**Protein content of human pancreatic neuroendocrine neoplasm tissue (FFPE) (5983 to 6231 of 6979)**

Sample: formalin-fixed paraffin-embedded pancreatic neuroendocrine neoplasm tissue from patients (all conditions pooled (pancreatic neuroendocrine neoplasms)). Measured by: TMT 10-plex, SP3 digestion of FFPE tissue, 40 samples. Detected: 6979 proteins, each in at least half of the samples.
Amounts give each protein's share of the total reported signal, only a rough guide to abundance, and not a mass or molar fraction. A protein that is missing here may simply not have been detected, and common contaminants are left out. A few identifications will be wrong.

rank	symbol	protein id	protein name	share (ppm)	found in
5983	PLEKHA2	Q9HB19	Pleckstrin homology domain-containing family A member 2	5.6	40/40
5984	IFT56	A0AVF1	Intraflagellar transport protein 56	5.6	33/40
5985	MCRS1	Q96EZ8	Microspherule protein 1	5.6	32/40
5986	MNX1	P50219	Motor neuron and pancreas homeobox protein 1	5.6	32/40
5987	DLG5	Q8TDM6	Disks large homolog 5	5.6	40/40
5988	INTS10	Q9NVR2	Integrator complex subunit 10	5.6	40/40
5989	RPS19BP1	Q86WX3	Active regulator of SIRT1	5.6	40/40
5990	MYO18B	Q8IUG5	Unconventional myosin-XVIIIb	5.6	23/40
5991	IGHV4-59	P01825	Immunoglobulin heavy variable 4-59	5.5	24/40
5992	LDLR	P01130	Low-density lipoprotein receptor	5.5	32/40
5993	UPF3A	Q9H1J1	Regulator of nonsense transcripts 3A	5.5	40/40
5994	RTN3	O95197	Reticulon-3	5.5	24/40
5995	ARHGAP25	P42331	Rho GTPase-activating protein 25	5.5	24/40
5996	MTA3	Q9BTC8	Metastasis-associated protein MTA3	5.5	32/40
5997	PTAR1	Q7Z6K3	Protein prenyltransferase alpha subunit repeat-containing protein 1	5.5	32/40
5998	CSNK1E	P49674	Casein kinase I isoform epsilon	5.5	32/40
5999	PLA2G6	O60733	85/88 kDa calcium-independent phospholipase A2	5.5	24/40
6000	PPFIBP2	Q8ND30	Liprin-beta-2	5.5	40/40
6001	ELOVL1	Q9BW60	Very long chain fatty acid elongase 1	5.5	40/40
6002	WDR35	Q9P2L0	WD repeat-containing protein 35	5.5	23/40
6003	TUT7	Q5VYS8	Terminal uridylyltransferase 7	5.5	40/40
6004	TMEM30B	Q3MIR4	Cell cycle control protein 50B	5.5	40/40
6005	WNK2	Q9Y3S1	Serine/threonine-protein kinase WNK2	5.5	27/40
6006	KIAA1755	Q5JYT7	Uncharacterized protein KIAA1755	5.5	24/40
6007	ITCH	Q96J02	E3 ubiquitin-protein ligase Itchy homolog	5.5	40/40
6008	AK6	Q9Y3D8	Adenylate kinase isoenzyme 6	5.5	32/40
6009	TLL1	O43897	Tolloid-like protein 1	5.4	24/40
6010	LRRC8A	Q8IWT6	Volume-regulated anion channel subunit LRRC8A	5.4	32/40
6011	YJU2	Q9BW85	Splicing factor YJU2	5.4	40/40
6012	LAIR1	Q6GTX8	Leukocyte-associated immunoglobulin-like receptor 1	5.4	24/40
6013	CPXM2	Q8N436	Inactive carboxypeptidase-like protein X2	5.4	36/40
6014	LARGE1	O95461	Xylosyl- and glucuronyltransferase LARGE1	5.4	24/40
6015	RALYL	Q86SE5	RNA-binding Raly-like protein	5.4	40/40
6016	QTRT2	Q9H974	Queuine tRNA-ribosyltransferase accessory subunit 2	5.4	40/40
6017	ABHD6	Q9BV23	Monoacylglycerol lipase ABHD6	5.4	32/40
6018	MYO1A	Q9UBC5	Unconventional myosin-Ia	5.4	24/40
6019	ANKH	Q9HCJ1	Mineralization regulator ANKH	5.4	32/40
6020	ZNF592	Q92610	Zinc finger protein 592	5.4	33/40
6021	ZBED1	O96006	E3 SUMO-protein ligase ZBED1	5.4	32/40
6022	GPATCH1	Q9BRR8	G patch domain-containing protein 1	5.4	40/40
6023	UTP23	Q9BRU9	rRNA-processing protein UTP23 homolog	5.4	32/40
6024	PTCD1	O75127	Pentatricopeptide repeat-containing protein 1, mitochondrial	5.4	37/40
6025	S100A14	Q9HCY8	Protein S100-A14	5.4	38/40
6026	RAPGEF2	Q9Y4G8	Rap guanine nucleotide exchange factor 2	5.4	40/40
6027	DNAJA4	Q8WW22	DnaJ homolog subfamily A member 4	5.3	32/40
6028	TREX1	Q9NSU2	Three-prime repair exonuclease 1	5.3	39/40
6029	CUSTOS	Q96C57	Protein CUSTOS	5.3	40/40
6030	ATF7	P17544	Cyclic AMP-dependent transcription factor ATF-7	5.3	32/40
6031	NEIL2	Q969S2	Endonuclease 8-like 2	5.3	40/40
6032	ZNF768	Q9H5H4	Zinc finger protein 768	5.3	40/40
6033	AP5B1	Q2VPB7	AP-5 complex subunit beta-1	5.3	40/40
6034	SLPI	P03973	Antileukoproteinase	5.3	32/40
6035	SERPINE1	P05121	Plasminogen activator inhibitor 1	5.3	32/40
6036	GIMAP8	Q8ND71	GTPase IMAP family member 8	5.3	40/40
6037	CYRIA	Q9H0Q0	CYFIP-related Rac1 interactor A	5.3	32/40
6038	DNAJC6	O75061	Auxilin	5.3	32/40
6039	MED14	O60244	Mediator of RNA polymerase II transcription subunit 14	5.3	32/40
6040	PTS	Q03393	6-pyruvoyl tetrahydrobiopterin synthase	5.3	40/40
6041	TAMM41	Q96BW9	Phosphatidate cytidylyltransferase, mitochondrial	5.3	32/40
6042	PRTFDC1	Q9NRG1	Phosphoribosyltransferase domain-containing protein 1	5.3	32/40
6043	CSNK1G3	Q9Y6M4	Casein kinase I isoform gamma-3	5.2	24/40
6044	PABIR1	Q96E09	PPP2R1A-PPP2R2A-interacting phosphatase regulator 1	5.2	37/40
6045	TAOK2	Q9UL54	Serine/threonine-protein kinase TAO2	5.2	32/40
6046	COL7A1	Q02388	Collagen alpha-1(VII) chain	5.2	32/40
6047	AKAP11	Q9UKA4	A-kinase anchor protein 11	5.2	32/40
6048	CHN2	P52757	Beta-chimaerin	5.2	32/40
6049	TSC22D3	Q99576	TSC22 domain family protein 3	5.2	32/40
6050	MARS2	Q96GW9	Methionine--tRNA ligase, mitochondrial	5.2	32/40
6051	MYO19	Q96H55	Unconventional myosin-XIX	5.2	24/40
6052	SEMA3E	O15041	Semaphorin-3E	5.2	31/40
6053	MT1F	P04733	Metallothionein-1F	5.2	32/40
6054	EVI5L	Q96CN4	EVI5-like protein	5.2	40/40
6055	FERRY3	Q9NQ89	Ferry endosomal RAB5 effector complex subunit 3	5.2	24/40
6056	RPS6KA5	O75582	Ribosomal protein S6 kinase alpha-5	5.2	32/40
6057	LLPH	Q9BRT6	Protein LLP homolog	5.2	32/40
6058	CPN2	P22792	Carboxypeptidase N subunit 2	5.2	32/40
6059	PSME4	Q14997	Proteasome activator complex subunit 4	5.2	37/40
6060	EIF2AK4	Q9P2K8	eIF-2-alpha kinase GCN2	5.2	40/40
6061	RASAL2	Q9UJF2	Ras GTPase-activating protein nGAP	5.2	40/40
6062	U2AF1L4	Q8WU68	Splicing factor U2AF 26 kDa subunit	5.1	24/40
6063	PRKD1	Q15139	Serine/threonine-protein kinase D1	5.1	32/40
6064	NSD1	Q96L73	Histone-lysine N-methyltransferase, H3 lysine-36 specific	5.1	24/40
6065	ERCC4	Q92889	DNA repair endonuclease XPF	5.1	37/40
6066	ACAD11	Q709F0	Acyl-CoA dehydrogenase family member 11	5.1	40/40
6067	ARNT	P27540	Aryl hydrocarbon receptor nuclear translocator	5.1	40/40
6068	YRDC	Q86U90	Threonylcarbamoyl-AMP synthase	5.1	32/40
6069	GNL3L	Q9NVN8	Guanine nucleotide-binding protein-like 3-like protein	5.1	32/40
6070	SLC1A4	P43007	Neutral amino acid transporter A	5.1	39/40
6071	ISL1	P61371	Insulin gene enhancer protein ISL-1	5.1	24/40
6072	RPS6KA4	O75676	Ribosomal protein S6 kinase alpha-4	5.1	32/40
6073	GALNT3	Q14435	Polypeptide N-acetylgalactosaminyltransferase 3	5.1	40/40
6074	STAT5A	P42229	Signal transducer and activator of transcription 5A	5.1	24/40
6075	LDLRAP1	Q5SW96	Low density lipoprotein receptor adapter protein 1	5.1	40/40
6076	FADD	Q13158	FAS-associated death domain protein	5.1	40/40
6077	IMP3	Q9NV31	U3 small nucleolar ribonucleoprotein protein IMP3	5.1	40/40
6078	TOP3B	O95985	DNA topoisomerase 3-beta-1	5.1	32/40
6079	TBC1D22A	Q8WUA7	TBC1 domain family member 22A	5.1	32/40
6080	MUC1	P15941	Mucin-1	5.1	32/40
6081	FOXP4	Q8IVH2	Forkhead box protein P4	5.1	40/40
6082	EVI5	O60447	Ecotropic viral integration site 5 protein homolog	5.1	32/40
6083	TFEB	P19484	Transcription factor EB	5.1	40/40
6084	WDR19	Q8NEZ3	WD repeat-containing protein 19	5.1	40/40
6085	PIEZO1	Q92508	Piezo-type mechanosensitive ion channel component 1	5.1	40/40
6086	NSA2	O95478	Ribosome biogenesis protein NSA2 homolog	5.1	40/40
6087	CLEC16A	Q2KHT3	Protein CLEC16A	5.1	32/40
6088	ITGA11	Q9UKX5	Integrin alpha-11	5	24/40
6089	DOCK10	Q96BY6	Dedicator of cytokinesis protein 10	5	35/40
6090	NRP2	O60462	Neuropilin-2	5	24/40
6091	POU2F1	P14859	POU domain, class 2, transcription factor 1	5	32/40
6092	HMCES	Q96FZ2	Abasic site processing protein HMCES	5	40/40
6093	CLPS	P04118	Colipase	5	23/40
6094	SCAPER	Q9BY12	S phase cyclin A-associated protein in the endoplasmic reticulum	5	32/40
6095	SERINC5	Q86VE9	Serine incorporator 5	5	40/40
6096	OBSL1	O75147	Obscurin-like protein 1	5	39/40
6097	UBL5	Q9BZL1	Ubiquitin-like protein 5	5	34/40
6098	DMBT1	Q9UGM3	Scavenger receptor cysteine-rich domain-containing protein DMBT1	5	32/40
6099	TRNAU1AP	Q9NX07	tRNA selenocysteine 1-associated protein 1	5	32/40
6100	SZT2	Q5T011	KICSTOR complex protein SZT2	5	32/40
6101	SOS2	Q07890	Son of sevenless homolog 2	5	32/40
6102	NCOA1	Q15788	Nuclear receptor coactivator 1	5	35/40
6103	WASF3	Q9UPY6	Actin-binding protein WASF3	5	32/40
6104	ANGEL2	Q5VTE6	Protein angel homolog 2	5	40/40
6105	RER1	O15258	Protein RER1	5	39/40
6106	TRAPPC1	Q9Y5R8	Trafficking protein particle complex subunit 1	5	32/40
6107	ABHD15	Q6UXT9	Protein ABHD15	4.9	40/40
6108	TMEM175	Q9BSA9	Endosomal/lysosomal proton channel TMEM175	4.9	40/40
6109	KBTBD6	Q86V97	Kelch repeat and BTB domain-containing protein 6	4.9	40/40
6110	BCAT1	P54687	Branched-chain-amino-acid aminotransferase, cytosolic	4.9	33/40
6111	SLC35A2	P78381	UDP-galactose translocator	4.9	32/40
6112	CYP21A2	P08686	Steroid 21-hydroxylase	4.9	40/40
6113	DCAF13	Q9NV06	DDB1- and CUL4-associated factor 13	4.9	30/40
6114	CRPPA	A4D126	D-ribitol-5-phosphate cytidylyltransferase	4.9	32/40
6115	TSC22D2	O75157	TSC22 domain family protein 2	4.9	24/40
6116	FASTKD2	Q9NYY8	FAST kinase domain-containing protein 2, mitochondrial	4.9	40/40
6117	KIF1C	O43896	Kinesin-like protein KIF1C	4.9	24/40
6118	KIFC1	Q9BW19	Kinesin-like protein KIFC1	4.9	32/40
6119	GPAT4	Q86UL3	Glycerol-3-phosphate acyltransferase 4	4.9	39/40
6120	ATP13A3	Q9H7F0	Polyamine-transporting ATPase 13A3	4.9	32/40
6121	RAF1	P04049	RAF proto-oncogene serine/threonine-protein kinase	4.9	24/40
6122	TMEM102	Q8N9M5	Transmembrane protein 102	4.8	40/40
6123	RAB36	O95755	Ras-related protein Rab-36	4.8	40/40
6124	PRMT2	P55345	Protein arginine N-methyltransferase 2	4.8	32/40
6125	TMEM260	Q9NX78	Protein O-mannosyl-transferase TMEM260	4.8	24/40
6126	DEF6	Q9H4E7	Differentially expressed in FDCP 6 homolog	4.8	40/40
6127	DCX	O43602	Neuronal migration protein doublecortin	4.8	40/40
6128	KANK1	Q14678	KN motif and ankyrin repeat domain-containing protein 1	4.8	31/40
6129	B3GALT6	Q96L58	Beta-1,3-galactosyltransferase 6	4.8	40/40
6130	PPP1R3D	O95685	Protein phosphatase 1 regulatory subunit 3D	4.8	40/40
6131	RNF167	Q9H6Y7	E3 ubiquitin-protein ligase RNF167	4.8	27/40
6132	ATCAY	Q86WG3	Caytaxin	4.8	38/40
6133	GOLGA7B	Q2TAP0	Golgin subfamily A member 7B	4.8	40/40
6134	BMP2K	Q9NSY1	BMP-2-inducible protein kinase	4.8	39/40
6135	KRIT1	O00522	Krev interaction trapped protein 1	4.7	40/40
6136	ANKRD50	Q9ULJ7	Ankyrin repeat domain-containing protein 50	4.7	40/40
6137	RABL2A	Q9UBK7	Rab-like protein 2A	4.7	40/40
6138	MISP3	Q96FF7	Uncharacterized protein MISP3	4.7	32/40
6139	STMN3	Q9NZ72	Stathmin-3	4.7	40/40
6140	KHK	P50053	Ketohexokinase	4.7	32/40
6141	ITGA4	P13612	Integrin alpha-4	4.7	32/40
6142	PMM1	Q92871	Phosphomannomutase 1	4.7	32/40
6143	SELENOK	Q9Y6D0	Selenoprotein K	4.7	40/40
6144	TTC27	Q6P3X3	Tetratricopeptide repeat protein 27	4.7	32/40
6145	EVA1B	Q9NVM1	Protein eva-1 homolog B	4.7	40/40
6146	HELZ	P42694	Probable helicase with zinc finger domain	4.7	35/40
6147	FAP	Q12884	Prolyl endopeptidase FAP	4.7	40/40
6148	CFAP418	Q96NL8	Cilia- and flagella-associated protein 418	4.7	24/40
6149	ESRP2	Q9H6T0	Epithelial splicing regulatory protein 2	4.7	40/40
6150	ACSS1	Q9NUB1	Acetyl-coenzyme A synthetase 2-like, mitochondrial	4.7	24/40
6151	AATF	Q9NY61	Protein AATF	4.7	40/40
6152	KMT2A	Q03164	Histone-lysine N-methyltransferase 2A	4.7	40/40
6153	NFYA	P23511	Nuclear transcription factor Y subunit alpha	4.7	40/40
6154	DCK	P27707	Deoxycytidine kinase	4.7	37/40
6155	NFIA	Q12857	Nuclear factor 1 A-type	4.7	40/40
6156	MRC1	P22897	Macrophage mannose receptor 1	4.7	36/40
6157	SETD2	Q9BYW2	Histone-lysine N-methyltransferase SETD2	4.7	24/40
6158	RXRB	P28702	Retinoic acid receptor RXR-beta	4.6	30/40
6159	NGDN	Q8NEJ9	Neuroguidin	4.6	40/40
6160	NOA1	Q8NC60	Nitric oxide-associated protein 1	4.6	31/40
6161	PTPRK	Q15262	Receptor-type tyrosine-protein phosphatase kappa	4.6	32/40
6162	MALT1	Q9UDY8	Mucosa-associated lymphoid tissue lymphoma translocation protein 1	4.6	31/40
6163	SNX7	Q9UNH6	Sorting nexin-7	4.6	32/40
6164	CEP68	Q76N32	Centrosomal protein of 68 kDa	4.6	39/40
6165	PPP4R4	Q6NUP7	Serine/threonine-protein phosphatase 4 regulatory subunit 4	4.6	35/40
6166	LSM5	Q9Y4Y9	U6 snRNA-associated Sm-like protein LSm5	4.6	40/40
6167	DNAH10	Q8IVF4	Dynein axonemal heavy chain 10	4.6	24/40
6168	CTH	P32929	Cystathionine gamma-lyase	4.6	40/40
6169	TACO1	Q9BSH4	Translational activator of cytochrome c oxidase 1	4.6	24/40
6170	KLC3	Q6P597	Kinesin light chain 3	4.6	29/40
6171	ADGRG2	Q8IZP9	Adhesion G-protein coupled receptor G2	4.6	32/40
6172	ZHX2	Q9Y6X8	Zinc fingers and homeoboxes protein 2	4.6	38/40
6173	ICE2	Q659A1	Little elongation complex subunit 2	4.6	24/40
6174	JMJD1C	Q15652	Probable JmjC domain-containing histone demethylation protein 2C	4.6	24/40
6175	FETUB	Q9UGM5	Fetuin-B	4.6	32/40
6176	MAP3K4	Q9Y6R4	Mitogen-activated protein kinase kinase kinase 4	4.5	32/40
6177	POLG2	Q9UHN1	DNA polymerase subunit gamma-2	4.5	39/40
6178	CDYL	Q9Y232	Chromodomain Y-like protein	4.5	24/40
6179	ARFRP1	Q13795	ADP-ribosylation factor-related protein 1	4.5	32/40
6180	FHIP1B	Q8N612	FHF complex subunit HOOK-interacting protein 1B	4.5	37/40
6181	YTHDC2	Q9H6S0	3'-5' RNA helicase YTHDC2	4.5	40/40
6182	NGRN	Q9NPE2	Neugrin	4.5	32/40
6183	SH3D19	Q5HYK7	SH3 domain-containing protein 19	4.5	40/40
6184	ELOVL5	Q9NYP7	Very long chain fatty acid elongase 5	4.5	24/40
6185	RIOK1	Q9BRS2	Serine/threonine-protein kinase RIO1	4.5	40/40
6186	SHANK3	Q9BYB0	SH3 and multiple ankyrin repeat domains protein 3	4.5	32/40
6187	MRPS21	P82921	Small ribosomal subunit protein bS21m	4.5	40/40
6188	INPP5F	Q9Y2H2	Phosphatidylinositide phosphatase SAC2	4.5	40/40
6189	NCOA7	Q8NI08	Nuclear receptor coactivator 7	4.5	40/40
6190	TMC1	Q8TDI8	Transmembrane channel-like protein 1	4.5	32/40
6191	DHX33	Q9H6R0	ATP-dependent RNA helicase DHX33	4.5	32/40
6192	GTPBP10	A4D1E9	GTP-binding protein 10	4.5	31/40
6193	COQ10B	Q9H8M1	Coenzyme Q-binding protein COQ10 homolog B, mitochondrial	4.5	32/40
6194	RIN1	Q13671	Ras and Rab interactor 1	4.5	40/40
6195	EYA3	Q99504	Protein phosphatase EYA3	4.5	32/40
6196	PPP1R13B	Q96KQ4	Apoptosis-stimulating of p53 protein 1	4.5	22/40
6197	RIPK2	O43353	Receptor-interacting serine/threonine-protein kinase 2	4.5	32/40
6198	ARL14EP	Q8N8R7	ARL14 effector protein	4.5	32/40
6199	RIPOR1	Q6ZS17	Rho family-interacting cell polarization regulator 1	4.5	32/40
6200	SLC34A3	Q8N130	Sodium-dependent phosphate transport protein 2C	4.5	24/40
6201	GUCY1A1	Q02108	Guanylate cyclase soluble subunit alpha-1	4.4	32/40
6202	TMEM94	Q12767	Transmembrane protein 94	4.4	40/40
6203	GPLD1	P80108	Phosphatidylinositol-glycan-specific phospholipase D	4.4	30/40
6204	TTI2	Q6NXR4	TELO2-interacting protein 2	4.4	24/40
6205	AMER2	Q8N7J2	APC membrane recruitment protein 2	4.4	24/40
6206	SPOCK3	Q9BQ16	Testican-3	4.4	32/40
6207	COMMD1	Q8N668	COMM domain-containing protein 1	4.4	40/40
6208	PXK	Q7Z7A4	PX domain-containing protein kinase-like protein	4.4	32/40
6209	NAV3	Q8IVL0	Neuron navigator 3	4.4	24/40
6210	DHFR	P00374	Dihydrofolate reductase	4.4	32/40
6211	CASZ1	Q86V15	Zinc finger protein castor homolog 1	4.4	34/40
6212	USP36	Q9P275	Ubiquitin carboxyl-terminal hydrolase 36	4.3	32/40
6213	STX2	P32856	Syntaxin-2	4.3	40/40
6214	CEBPB	P17676	CCAAT/enhancer-binding protein beta	4.3	32/40
6215	HEPHL1	Q6MZM0	Ferroxidase HEPHL1	4.3	31/40
6216	CRYBG3	Q68DQ2	Very large A-kinase anchor protein	4.3	29/40
6217	KATNAL1	Q9BW62	Katanin p60 ATPase-containing subunit A-like 1	4.3	24/40
6218	CGNL1	Q0VF96	Cingulin-like protein 1	4.3	34/40
6219	CA4	P22748	Carbonic anhydrase 4	4.3	29/40
6220	ADAM15	Q13444	Disintegrin and metalloproteinase domain-containing protein 15	4.3	40/40
6221	TUSC3	Q13454	Dolichyl-diphosphooligosaccharide--protein glycosyltransferase subunit TUSC3	4.3	24/40
6222	MTCL2	O94964	Microtubule cross-linking factor 2	4.3	40/40
6223	SNUPN	O95149	Snurportin-1	4.3	40/40
6224	ARHGEF18	Q6ZSZ5	Rho guanine nucleotide exchange factor 18	4.3	40/40
6225	TSEN54	Q7Z6J9	tRNA-splicing endonuclease subunit Sen54	4.3	40/40
6226	TMT1B	Q6UX53	Thiol S-methyltransferase TMT1B	4.3	32/40
6227	SNED1	Q8TER0	Sushi, nidogen and EGF-like domain-containing protein 1	4.3	32/40
6228	ALPK3	Q96L96	Alpha-protein kinase 3	4.3	39/40
6229	WASF1	Q92558	Actin-binding protein WASF1	4.3	32/40
6230	SLC67A1	Q96BI1	Solute carrier family 67 member A1	4.3	24/40
6231	PDSS2	Q86YH6	All trans-polyprenyl-diphosphate synthase PDSS2	4.3	32/40